Heat shock protein family A (Hsp70) member 12B (Hspa12b), Rattus norvegicus

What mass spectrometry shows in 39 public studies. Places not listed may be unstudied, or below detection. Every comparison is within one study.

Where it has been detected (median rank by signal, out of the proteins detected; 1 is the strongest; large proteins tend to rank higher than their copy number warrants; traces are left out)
* lung [#380 of 7600 (2 studies)]
* glomerulus [#620 of 6200 (1 study)]
* heart left ventricle [#790 of 3300 (4 studies, 450 to 1600)]
* heart [#1000 of 4200 (9 studies, middle half 980 to 1100)]
* kidney tubules [#1300 of 5900 (1 study)]
* cerebellar white matter [#1200 of 4900 (1 study)]
* cerebellum molecular layer [#1600 of 5100 (1 study)]
* ovary [#1100 of 2400 (1 study)]
* skeletal muscle [#1400 of 3400 (1 study)]
* left ventricle [#1900 of 5400 (1 study)]
* right ventricle [#1900 of 5300 (1 study)]
* frontal cortex [#2000 of 5800 (2 studies, 1600 to 2500)]
* spinal cord [#2200 of 6700 (2 studies, 1300 to 3200)]
* neurointermediate lobe of pituitary [#2400 of 7400 (2 studies, 1900 to 2800)]
* kidney [#2500 of 7300 (3 studies, 2100 to 3000)]
* prostate [#1800 of 3900 (1 study)]
* right atrium [#2300 of 5700 (1 study)]
* trigeminal ganglion [#2300 of 4800 (1 study)]
* left atrium [#2600 of 5600 (1 study)]
* brain [#2100 of 3900 (3 studies, 1300 to 3300)]
* neocortex [#2000 of 3300 (1 study)]
* hippocampus [#3000 of 5600 (5 studies, 1900 to 3800)]
* medial prefrontal cortex [#3100 of 4500 (1 study)]
* primitive heart tube [#3900 of 7100 (1 study)]
* heart primordium [#5000 of 7200 (1 study)]

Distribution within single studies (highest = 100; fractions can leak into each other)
* lung 100, skeletal muscle 20, kidney 13, testis 3

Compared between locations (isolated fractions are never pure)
* Rattus norvegicus | tubules vs glomeruli, after ex vivo perifusion | 3.1× lower (n=3)
* heart tissue of rats | left atrium vs left ventricle | 1.9× lower (n=3)
* Rattus norvegicus | lung vs kidney | 7.2× higher (n=4)
* Rattus norvegicus | leg muscle vs kidney | 1.7× higher (n=4)
* Rattus norvegicus | testis vs kidney | 3.8× lower (n=4)

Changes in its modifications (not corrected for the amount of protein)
* S25 phosphorylation (D3ZVM5): kidney of Wistar rats | cyclosporine A (3 days) vs saline vehicle | 1.5× lower (n=4)
* S25 phosphorylation (D3ZVM5): kidney of Wistar rats | tacrolimus vs DMSO/PEG vehicle | 1.6× lower (n=5)
* S29 phosphorylation (D3ZVM5): kidney of Wistar rats | cyclosporine A (3 days) vs saline vehicle | 1.4× lower (n=4)
* S46 phosphorylation (D3ZVM5): kidney of Wistar rats | cyclosporine A (3 days) vs saline vehicle | 1.4× lower (n=4)
* T42 phosphorylation (D3ZVM5): kidney of Wistar rats | cyclosporine A (3 days) vs saline vehicle | 2.4× higher (n=4)
* T42 phosphorylation (D3ZVM5): kidney of Wistar rats | cyclosporine A (3 weeks) vs saline vehicle | 2.2× higher (n=4)